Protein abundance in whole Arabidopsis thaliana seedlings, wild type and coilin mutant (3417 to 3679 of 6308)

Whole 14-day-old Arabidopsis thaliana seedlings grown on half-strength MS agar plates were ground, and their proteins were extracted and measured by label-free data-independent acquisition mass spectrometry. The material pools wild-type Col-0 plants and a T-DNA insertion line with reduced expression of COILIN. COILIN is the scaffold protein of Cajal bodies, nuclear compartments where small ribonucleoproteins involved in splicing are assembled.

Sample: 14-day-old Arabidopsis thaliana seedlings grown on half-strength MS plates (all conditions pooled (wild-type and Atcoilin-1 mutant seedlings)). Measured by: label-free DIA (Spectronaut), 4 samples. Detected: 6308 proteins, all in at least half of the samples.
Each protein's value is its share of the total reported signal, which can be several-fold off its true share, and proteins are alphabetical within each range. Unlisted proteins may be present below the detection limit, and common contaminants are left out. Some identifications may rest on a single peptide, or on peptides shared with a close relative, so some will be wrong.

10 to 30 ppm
- AAE1, Butanoate--CoA ligase AAE1
- AAE13, Malonate--CoA ligase
- AAE15, Long-chain-fatty-acid--[acyl-carrier-protein] ligase AEE15, chloroplastic
- ABCC4, ABC transporter C family member 4
- ACA1, Alpha carbonic anhydrase 1, chloroplastic
- ACCT1, Acetyl-CoA acetyltransferase 1
- ADF10, Actin-depolymerizing factor 10
- ADF4, Actin-depolymerizing factor 4
- ADT2, Arogenate dehydratase/prephenate dehydratase 2, chloroplastic
- AHB1, Anaerobic nitrite reductase AHB1
- AHP2, Histidine-containing phosphotransfer protein 2
- AIR9, 187-kDa microtubule-associated protein AIR9
- ALPHAC-AD, AP-2 complex subunit alpha-2
- APL3, Glucose-1-phosphate adenylyltransferase large subunit 3, chloroplastic
- ASN3, Asparagine synthetase [glutamine-hydrolyzing] 3
- At1g04970, Putative BPI/LBP family protein At1g04970
- At1g07360, Zinc finger CCCH domain-containing protein 4
- At1g07700, Thioredoxin-like 4, chloroplastic
- At1g09040, Arginine-glutamic acid dipeptide repeat protein
- At1g13690, (thale cress) hypothetical protein
- At1g16210, Coiled-coil domain-containing protein
- AT1G24340.1
- At1g26550, Peptidyl-prolyl cis-trans isomerase
- At1g26761, Arabinanase/levansucrase/invertase
- At1g29040, 50S ribosomal protein L34
- At1g29530, At1g29530
- At1g33780, Electron transporter, putative (DUF179)
- At1g49140, NADH dehydrogenase [ubiquinone] 1 beta subcomplex subunit 10-A
- At1g49975, AT1G49975 protein
- At1g51730, Ubiquitin-conjugating enzyme family protein
- At1g64500, F1N19.7
- At1g70190, F20P5.9 protein
- At1g71180, Probable 3-hydroxyisobutyrate dehydrogenase-like 3, mitochondrial
- At1g71750, Hypoxanthine phosphoribosyltransferase
- At1g71840, Transducin family protein / WD-40 repeat family protein
- At1g73650, Steroid 5-alpha reductase C-terminal domain-containing protein
- At1g75460, ATP-dependent protease La (LON) domain protein
- At1g76460, AT1G76460 protein
- At1g77330, 1-aminocyclopropane-1-carboxylate oxidase 5
- At1g77550, At1g77550
- At2g01220, Uncharacterized protein At2g01220
- At2g19870, rRNA methyltransferase 1, mitochondrial
- At2g23120, Expressed protein
- At2g24280, Alpha/beta-Hydrolases superfamily protein
- At2g34160, Uncharacterized protein At2g34160
- At2g35605, (thale cress) hypothetical protein
- At2g35820, Uncharacterized protein At2g35820
- At2g37680, Glucose-induced degradation-like protein
- At2g45060, Alanine-tRNA ligase
- At2g47850, Zinc finger CCCH domain-containing protein 32
- At3g01850, Ribulose-phosphate 3-epimerase
- At3g01920, Threonylcarbamoyl-AMP synthase
- At3g04650, AT3g04650/F7O18_13
- At3g04830, ER membrane protein complex subunit 2
- At3g05600, soluble epoxide hydrolase
- At3g07300, Translation initiation factor eIF2B subunit beta
- At3g10405, At3g10405
- At3g12010, C18orf8
- At3g12080, Uncharacterized protein At3g12080
- AT3G12670.1
- At3g13060, YTH domain-containing family protein
- At3g13800, At3g13800
- AT3G14900.1
- At3g15610, Serine-threonine kinase receptor-associated protein
- AT3G15690.1
- At3g16760, At3g16760
- At3g17930, DAC
- At3g18430, Calcineurin b subunit (Protein phosphatase 2b regulatory subunit)-like protein
- At3g18580, (thale cress) hypothetical protein
- At3g19920, BTB/POZ domain protein
- At3g27050, AT3g27050/MOJ10_14
- At3g45310, Thiol protease aleurain-like
- At3g46630, Uncharacterized protein
- AT3G48720.1
- At3g51510, (thale cress) hypothetical protein
- At3g52390, At3g52390
- At3g56680, Single-stranded nucleic acid binding R3H protein
- At4g09750, NAD(P)-binding Rossmann-fold superfamily protein
- At4g12980, Cytochrome b561 and DOMON domain-containing protein At4g12980
- At4g13550, Uncharacterized protein At4g13550
- At4g26220, Probable caffeoyl-CoA O-methyltransferase At4g26220
- At4g36945, PI-PLC X domain-containing protein At5g67130
- At4g38370, Phosphoglycerate mutase family protein
- At4g39820, Uncharacterized protein At4g39820
- At5g08180, H/ACA ribonucleoprotein complex subunit 2-like protein
- At5g09390, OCRE domain-containing protein
- At5g10730, NAD(P)-binding domain-containing protein
- At5g10810, Enhancer of rudimentary homolog
- At5g11580, Regulator of chromosome condensation (RCC1) family protein
- At5g12190, Splicing factor 3B subunit 6-like protein
- At5g12940, Leucine-rich repeat-containing N-terminal plant-type domain-containing protein
- At5g13560, At5g13560
- At5g16810, Protein kinase domain-containing protein
- At5g18420, CCR4-NOT transcription complex subunit 11
- At5g23890, AT5G23890 protein
- At5g23930, Mitochondrial transcription termination factor family protein
- At5g24840, tRNA (guanine-N(7)-)-methyltransferase
- At5g27410, Branched-chain-amino-acid aminotransferase-like protein 2
- AT5G35430.1
- At5g38640, Translation initiation factor eIF2B subunit delta
- At5g39410, Probable mitochondrial saccharopine dehydrogenase-like oxidoreductase At5g39410
- AT5G40490.1
- At5g45510, Probable disease resistance protein At5g45510
- At5g52580, TBC1 domain family member 15
- At5g55670, (thale cress) hypothetical protein
- At5g59730, Exocyst subunit Exo70 family protein
- At5g61240, Cf-5 disease resistance protein-like
- At5g62840, Phosphoglycerate mutase family protein
- At5g64430, At5g64430
- BAG4, BAG family molecular chaperone regulator 4
- BSK2, Serine/threonine-protein kinase BSK2
- BXL2, Probable beta-D-xylosidase 2
- CDC25, Dual specificity phosphatase Cdc25
- CER26, Protein ECERIFERUM 26
- CIA1, Protein CIA1
- CID3, Polyadenylate-binding protein-interacting protein 3
- CID4, Polyadenylate-binding protein-interacting protein 4
- CID6, Polyadenylate-binding protein-interacting protein 6
- CID7, Polyadenylate-binding protein-interacting protein 7
- CLH1, Chlorophyllase-1
- CPSF100, Cleavage and polyadenylation specificity factor subunit 2
- CSI1, Protein CELLULOSE SYNTHASE INTERACTIVE 1
- CYP71, Peptidyl-prolyl cis-trans isomerase CYP71
- CYP83B1, Cytochrome P450 83B1
- DBP, Remorin
- DIR13, Dirigent protein 13
- DIR14, Dirigent protein 14
- DLD, D-lactate dehydrogenase [cytochrome], mitochondrial
- DRP1C, Phragmoplastin DRP1C
- DRT101, Phosphoacetylglucosamine mutase
- ECH, Golgi apparatus membrane protein-like protein ECHIDNA
- EHD1, EH domain-containing protein 1
- EIF4E1, Eukaryotic translation initiation factor 4E-1
- EMB1187, Probable ethanolamine kinase
- EMB1796, Pentatricopeptide repeat-containing protein At3g49240, mitochondrial
- EML3, Protein EMSY-LIKE 3
- ERABP1, Auxin-binding protein 1
- ERDJ3B, DnaJ protein ERDJ3B
- EXO84B, Exocyst complex component EXO84B
- EXPA11, Expansin-A11
- EXPA8, Expansin-A8
- FKBP17-1, Peptidyl-prolyl cis-trans isomerase FKBP17-1, chloroplastic
- FLA18, Fasciclin-like arabinogalactan protein 18
- FMOGS-OX3, Flavin-containing monooxygenase FMO GS-OX3
- FMOGS-OX5, Flavin-containing monooxygenase FMO GS-OX5
- FOLD1, Bifunctional protein FolD 1, mitochondrial
- FPGS3, Folylpolyglutamate synthase
- FTCD-L, Formiminotransferase cyclodeaminase-like protein
- GASA14, Gibberellin-regulated protein 14
- GASA7, Gibberellin-regulated protein 7
- GC5, Golgin candidate 5
- GER1, GDP-L-fucose synthase 1
- GGH3, Probable gamma-glutamyl hydrolase 3
- GSTF7, Glutathione S-transferase F7
- GSTL1, Glutathione S-transferase L1
- GSTU1, Glutathione S-transferase U1
- HCAR, 7-hydroxymethyl chlorophyll a reductase, chloroplastic
- HMGCL, Hydroxymethylglutaryl-CoA lyase, mitochondrial
- HPCA1, Leucine-rich repeat receptor protein kinase HPCA1
- HSBP, Heat shock factor-binding protein
- HY2, Phytochromobilin:ferredoxin oxidoreductase, chloroplastic
- JAC1, J domain-containing protein required for chloroplast accumulation response 1
- KCR1, Very-long-chain 3-oxoacyl-CoA reductase 1
- KIN11, SNF1-related protein kinase catalytic subunit alpha KIN11
- LIL3.1, Light-harvesting complex-like protein 3 isotype 1, chloroplastic
- LIP5, Protein HOMOLOG OF MAMMALIAN LYST-INTERACTING PROTEIN 5
- LPA2, Protein LPA2
- LSM5, Sm-like protein LSM5
- LTPG1, Non-specific lipid transfer protein GPI-anchored 1
- LUT2, Lycopene epsilon cyclase, chloroplastic
- MGL, Methionine gamma-lyase
- MOS4, Pre-mRNA-splicing factor SPF27 homolog
- MRL1, Pentatricopeptide repeat-containing protein MRL1, chloroplastic
- MSR1, Protein MANNAN SYNTHESIS-RELATED 1
- MTV1, Protein MODIFIED TRANSPORT TO THE VACUOLE 1
- MVP1, Inactive GDSL esterase/lipase-like protein 25
- NAGLU, Alpha-N-acetylglucosaminidase
- ndhF, NAD(P)H-quinone oxidoreductase subunit 5, chloroplastic
- NFYB1, Nuclear transcription factor Y subunit B-1
- NIA1, Nitrate reductase [NADH] 1
- NUDT1, Nudix hydrolase 1
- NUDT20, Nudix hydrolase 20, chloroplastic
- NUP96, Nuclear pore complex protein NUP96
- OMR1, Threonine dehydratase biosynthetic, chloroplastic
- P2, NADP-dependent alkenal double bond reductase P2
- PBB2, Proteasome subunit beta type-7-B
- PCAP2, Plasma membrane-associated cation-binding protein 2
- PER16, Peroxidase 16
- PER47, Peroxidase 47
- PGL5, Probable 6-phosphogluconolactonase 5
- PGM, Phosphoglycerate mutase-like protein
- PHB4, Prohibitin-4, mitochondrial
- PIP1.4, Probable aquaporin PIP1-4
- PMD2, Peroxisomal and mitochondrial division factor 2
- PME1, Pectinesterase 1
- PME44, Probable pectinesterase/pectinesterase inhibitor 44
- PME51, Probable pectinesterase/pectinesterase inhibitor 51
- PNSL3, Photosynthetic NDH subunit of lumenal location 3, chloroplastic
- PTI13, PTI1-like tyrosine-protein kinase 3
- PUX2, Plant UBX domain-containing protein 2
- PUX8, Plant UBX domain-containing protein 8
- PYRR, Riboflavin biosynthesis protein PYRR, chloroplastic
- RABC1, Ras-related protein RABC1
- RABG3E, Ras-related protein RABG3e
- RGLG4, E3 ubiquitin-protein ligase RGLG4
- RHM3, Trifunctional UDP-glucose 4,6-dehydratase/UDP-4-keto-6-deoxy-D-glucose 3,5-epimerase/UDP-4-keto-L-rhamnose-reductase RHM3
- RIN4, RPM1-interacting protein 4
- RNC1, Ribonuclease III domain-containing protein RNC1, chloroplastic
- RNP1, Heterogeneous nuclear ribonucleoprotein 1
- RNR1, Ribonuclease II, chloroplastic/mitochondrial
- RNR2A, Ribonucleoside-diphosphate reductase small chain A
- SAL3, Probable 3'(2'),5'-bisphosphate nucleotidase 3
- SAT3, Serine acetyltransferase 3, mitochondrial
- SCD2, Coiled-coil domain-containing protein SCD2
- SCPL46, Serine carboxypeptidase-like 46
- SCPL51, Serine carboxypeptidase-like 51
- SDF2, Stromal cell-derived factor 2-like protein
- SEC10a, Exocyst complex component SEC10a
- SEC5A, Exocyst complex component SEC5A
- SFR2, Galactolipid galactosyltransferase SFR2, chloroplastic
- SH3P3, SH3 domain-containing protein 3
- SKIP, SNW/SKI-interacting protein
- SKP1B, SKP1-like protein 1B
- SKS1, Monocopper oxidase-like protein SKS1
- SOT12, Cytosolic sulfotransferase 12
- SP1L3, Protein SPIRAL1-like 3
- SPMS, Spermine synthase
- SYT1, Synaptotagmin-1
- TET8, Tetraspanin-8
- THY-2, Bifunctional dihydrofolate reductase-thymidylate synthase 2
- TIC20-II, Protein TIC 20-II, chloroplastic
- TIC214, Protein TIC 214
- TIC56, Protein TIC 56, chloroplastic
- TIM22-2, Chloroplastic import inner membrane translocase subunit TIM22-2
- TIM44-2, Mitochondrial import inner membrane translocase subunit TIM44-2
- TMN11, Transmembrane 9 superfamily member 11
- TOL9, TOM1-like protein 9
- TON1A, Protein TONNEAU 1a
- TPK1, Thiamine pyrophosphokinase 1
- TPR4, Topless-related protein 4
- TRS120, Trafficking protein particle complex II-specific subunit 120 homolog
- TRX2, Thioredoxin H2
- TTM3, Triphosphate tunnel metalloenzyme 3
- UBC13, Ubiquitin-conjugating enzyme E2 13
- UGE4, UDP-glucose 4-epimerase 4
- UGT71C5, UDP-glycosyltransferase 71C5
- UGT72E1, UDP-glycosyltransferase 72E1
- UGT76C2, UDP-glycosyltransferase 76C2
- UGT85A2, UDP-glycosyltransferase 85A2
- UKL3, Uridine kinase-like protein 3
- VAC14, Protein VAC14 homolog
- VPS18, Vacuolar sorting protein 18
- VPS25, Vacuolar protein sorting-associated protein 25
- VPS26B, Vacuolar protein sorting-associated protein 26B
- VPS32.2, Vacuolar protein sorting-associated protein 32 homolog 2
- VPS35B, Vacuolar protein sorting-associated protein 35B
- VPS60-2, Vacuolar protein sorting-associated protein 60.2
- WCRKC2, Thioredoxin-like 3-2, chloroplastic
- WDR55, WD repeat-containing protein 55
- XDH1, Xanthine dehydrogenase 1
- XTH18, Probable xyloglucan endotransglucosylase/hydrolase protein 18
- YKT61, VAMP-like protein YKT61
- YLS8, Thioredoxin-like protein YLS8